# mglB, D-galactose/methyl-galactoside binding periplasmic protein MglB in Escherichia coli

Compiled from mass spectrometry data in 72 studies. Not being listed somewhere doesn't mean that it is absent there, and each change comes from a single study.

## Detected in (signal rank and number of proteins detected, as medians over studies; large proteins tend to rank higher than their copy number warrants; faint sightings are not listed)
biofilm [#76 of 2100 (2 studies, 28 to 120)]
cultured cells (Escherichia coli with Escherichia virus T7) [#180 of 2700 (1 study)]
cultured cells [#180 of 1700 (57 studies, middle half 90 to 340)]
cultured cells (Escherichia coli with Escherichia phage hildybeyeler) [#300 of 2400 (1 study)]
adhered cells [#360 of 1000 (1 study)]
SNU-C5 cells (Homo sapiens with Escherichia coli) [#4800 of 9100 (1 study)]

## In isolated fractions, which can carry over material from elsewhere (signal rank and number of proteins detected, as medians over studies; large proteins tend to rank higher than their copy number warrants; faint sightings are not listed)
colony biofilm, outer membrane and extracellular matrix [#39 of 610 (1 study)]
cultured cells, cell surface [#42 of 700 (1 study)]
cultured cells, biomineralized gold nanoparticles [#28 of 230 (1 study)]
cultured cells, soluble fraction [#120 of 2100 (1 study)]
cultured cells, outer membrane vesicles [#40 of 210 (1 study)]
cultured cells, Tris-soluble fraction [#160 of 830 (1 study)]
cultured cells, insoluble fraction [#270 of 1500 (4 studies, 110 to 460)]
cultured cells, inclusion bodies [#340 of 1100 (1 study)]

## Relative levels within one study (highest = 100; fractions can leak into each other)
fractions of cultured cells: Tris-soluble fraction 100, Tris/Triton X-100-soluble fraction 1

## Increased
L31 deletion vs wild type, in Escherichia coli K-12 MG1655 cells: 2.7× (n=3)
ssrA deletion vs wild type, both with pMW118 vector, in Escherichia coli BW25113 cultures carrying the pMW118 vector: 1.6× (n=3)
combined ettA, uup, yheS and ybiT deletion vs wild type, in Escherichia coli BW25113 total proteome: 2.9× (n=2)
carbon starvation (4 h in M9 salts without carbon) vs exponential growth in LB, in Escherichia coli K-12 cultures grown in LB: 1.6× (n=2)
hfq deletion vs wild type, in Escherichia coli K-12 MG1655 cells grown in Gutnick minimal medium and nitrogen-starved for 24 h: 3× (n=3)
evolved K4Me1 vs K4e parental strain, during mevalonate production, in engineered formatotrophic Escherichia coli K4 strains carrying the mevalonate pathway plasmid: 2× (n=4)
evolved K4Me2 vs K4e parental strain, during mevalonate production, in engineered formatotrophic Escherichia coli K4 strains carrying the mevalonate pathway plasmid: 1.8× (n=4)
K4M* strain vs K4e parental strain, in engineered formatotrophic Escherichia coli K4 strains: 2.8× (n=3)
evolved K4Me1 vs K4e parental strain, in engineered formatotrophic Escherichia coli K4 strains: 4.4× (n=3)
evolved K4Me2 vs K4e parental strain, in engineered formatotrophic Escherichia coli K4 strains: 5.3× (n=3)
EPEC-1 TirAA infection (2 h) vs uninfected, in human SNU-C5 colorectal cancer cells: 14× (n=2)

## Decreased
pta mutant vs wild type, in Escherichia coli cells: 5.9× (n=3)
periplasmic hGH production (DsbA signal peptide) vs empty vector, in Escherichia coli W3110 Δrha cells carrying a rhamnose-inducible expression vector, grown in LB: 12× (n=3)
periplasmic hGH production (OmpA signal peptide) vs empty vector, in Escherichia coli W3110 Δrha cells carrying a rhamnose-inducible expression vector, grown in LB: 14× (n=3)
periplasmic hGH production (PhoA signal peptide) vs empty vector, in Escherichia coli W3110 Δrha cells carrying a rhamnose-inducible expression vector, grown in LB: 16× (n=3)
nanopillar surface NW-850-5 vs smooth titanium control surface, in Escherichia coli K12 cells recovered from titanium discs after 24 h: 1.6× (n=3)
fur deletion vs wild type, anaerobic growth, in Escherichia coli K-12 MG1655 cells grown in MOPS glucose minimal medium: 1.8× (n=3)
fur deletion vs wild type, aerobic growth, in Escherichia coli K-12 MG1655 cells grown in MOPS glucose minimal medium: 1.9× (n=3)
nitroxoline-resistant mutant M1 vs wild type, in Escherichia coli ATCC 25922 grown to early stationary phase in Mueller-Hinton broth: 2.1× (n=4)
nitroxoline-resistant mutant M7 vs wild type, in Escherichia coli ATCC 25922 grown to early stationary phase in Mueller-Hinton broth: 1.7× (n=4)
nitroxoline-resistant mutant M10 vs wild type, in Escherichia coli ATCC 25922 grown to early stationary phase in Mueller-Hinton broth: 1.9× (n=4)
lon E240K suppressor vs rnpA49 parent, both at 30 C, in Escherichia coli K-12 MG1655 cultures: 2.2× (n=2)
lon E240K suppressor vs rnpA49 parent, both at 40 C, in Escherichia coli K-12 MG1655 cultures: 2.4× (n=2)
5x rnpA49 amplification vs rnpA49 parent, both at 40 C, in Escherichia coli K-12 MG1655 cultures: 1.6× (n=2)
recA deletion vs wild type, both treated with ciprofloxacin, in Escherichia coli clinical isolate FI14 cultures in LB medium: 1.8× (n=6)
tusA deletion vs wild type, in Escherichia coli BW25113 cells grown anaerobically in LB with nitrate: 2.1× (n=3)
corramycin (0.125x MIC) vs DMSO, in Escherichia coli ATCC 25922 cells grown in LB to early stationary phase: 1.9× (n=4)
glucose plus casamino acids vs glucose only, wild type, in Escherichia coli BW25113 cells grown in M9 minimal medium: 3.5× (n=3)
glucose plus casamino acids vs glucose only, argR deletion, in Escherichia coli BW25113 cells grown in M9 minimal medium: 2.3× (n=3)
glucose plus casamino acids vs glucose only, strain LY177, in Escherichia coli cells grown in M9 minimal medium: 3.1× (n=3)
stationary phase (22 h) vs exponential phase (3 h), in Escherichia coli BLR(DE3) cells grown in Luria Bertani broth: 5.2× (n=5)

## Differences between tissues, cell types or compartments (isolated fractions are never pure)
Tris/Triton X-100-soluble fraction vs Tris-soluble fraction, in Escherichia coli K-12 MG1655 cells grown in LB to early stationary phase: 24× lower (n=3)